# Escherichia coli ybeD UPF0250 protein YbeD

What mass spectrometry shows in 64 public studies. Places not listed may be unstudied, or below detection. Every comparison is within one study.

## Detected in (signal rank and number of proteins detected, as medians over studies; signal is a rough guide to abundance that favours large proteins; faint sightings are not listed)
- cultured cells (Escherichia coli with Escherichia phage hildybeyeler); no. 490 of 2400 (1 study)
- cultured cells (Escherichia coli with Piromyces finnis); no. 520 of 1600 (1 study)
- biofilm; no. 610 of 2100 (2 studies, 580 to 630)
- cultured cells; no. 620 of 1700 (55 studies, middle half 460 to 830)
- cultured cells (Escherichia coli with Escherichia virus T7); no. 1300 of 2700 (1 study)

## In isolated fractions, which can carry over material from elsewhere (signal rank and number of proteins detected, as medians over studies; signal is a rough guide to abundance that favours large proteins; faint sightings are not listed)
- cultured cells, insoluble fraction; no. 400 of 2200 (1 study)
- culture medium (Escherichia phage lambda with Escherichia coli); no. 400 of 1500 (1 study)
- cultured cells, protein aggregates; no. 600 of 2400 (1 study)
- cultured cells, soluble high molecular weight fraction; no. 530 of 1800 (1 study)
- cultured cells, soluble fraction; no. 620 of 2100 (1 study)

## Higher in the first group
- dnaKJ deletion vs wild type [Escherichia coli MG1655 cells grown in LB]: 5.9-fold (n=2)
- dnaKJ and lon deletion vs wild type [Escherichia coli MG1655 cells grown in LB]: 12-fold (n=2)
- editing-deficient IleRS vs wild-type IleRS, both with clpB deletion and valine added [Escherichia coli K-12 cells]: 3.1-fold (n=4)
- editing-deficient IleRS vs wild-type IleRS, both with clpB deletion and norvaline added [Escherichia coli K-12 cells]: 3.3-fold (n=4)
- valine added vs no addition, editing-deficient IleRS with clpB deletion [Escherichia coli K-12 cells]: 3.3-fold (n=4)
- norvaline added vs no addition, editing-deficient IleRS with clpB deletion [Escherichia coli K-12 cells]: 3.5-fold (n=4); this study has 2 more such comparisons
- rpoB H526Y mutant vs wild type [Escherichia coli MG1655 cultures grown to mid-log phase]: 1.8-fold (n=3)
- early stationary phase vs exponential phase [Escherichia coli K-12 DH5α cells grown in M9LB medium]: 1.5-fold (n=3)
- nitroxoline-resistant mutant M1 vs wild type [Escherichia coli ATCC 25922 grown to early stationary phase in Mueller-Hinton broth]: 1.7-fold (n=4)
- 0.05 mM IPTG vs no IPTG, phaB plasmid [engineered E. coli strain MX203 cultures]: 4.8-fold (n=3)
- 0.5 mM IPTG vs no IPTG, phaB plasmid [engineered E. coli strain MX203 cultures]: 2.7-fold (n=3)
- EPEC-1 infection (2 h) vs uninfected [human SNU-C5 colorectal cancer cells]: 34-fold (n=2)
- EPEC-2 infection (2 h) vs uninfected [human SNU-C5 colorectal cancer cells]: 25-fold (n=2)
- EPEC-1 TirAA infection (2 h) vs uninfected [human SNU-C5 colorectal cancer cells]: 40-fold (n=2)

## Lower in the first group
- 90 min outgrowth vs stationary phase (0 min) [Escherichia coli K-12 cells growing in LB]: 7.5-fold (n=2)
- K4M* strain vs K4e parental strain, during mevalonate production [engineered formatotrophic Escherichia coli K4 strains carrying the mevalonate pathway plasmid]: 1.7-fold (n=4)
- evolved K4Me1 vs K4e parental strain, during mevalonate production [engineered formatotrophic Escherichia coli K4 strains carrying the mevalonate pathway plasmid]: 2.1-fold (n=4)
- K4M* strain vs K4e parental strain [engineered formatotrophic Escherichia coli K4 strains]: 1.9-fold (n=3)
- evolved K4Me1 vs K4e parental strain [engineered formatotrophic Escherichia coli K4 strains]: 1.8-fold (n=3)
- evolved K4Me2 vs K4e parental strain [engineered formatotrophic Escherichia coli K4 strains]: 2.2-fold (n=3)

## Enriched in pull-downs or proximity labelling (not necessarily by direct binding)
- DXPS-ABP 1 adduct pull-down vs biotin control [pull-downs from Escherichia coli MG1655 lysate with immobilized DXPS-ABP 1 adducts]: 5.3-fold (n=3, technical repeats)